**LOC100818968 (Aminotransferase class I/classII large domain-containing protein) in Glycine max [I1KA75]**

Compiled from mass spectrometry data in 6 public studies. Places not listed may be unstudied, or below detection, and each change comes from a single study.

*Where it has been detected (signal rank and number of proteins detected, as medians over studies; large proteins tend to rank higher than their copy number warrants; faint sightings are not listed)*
  leaf [rank 620 of 4500 (2 studies, 510 to 730)]
  root [rank 1300 of 5500 (1 study)]
  radicle [rank 1200 of 3100 (1 study)]
  alternative protein food [rank 1600 of 4300 (1 study)]
  seed [rank 1600 of 3500 (1 study)]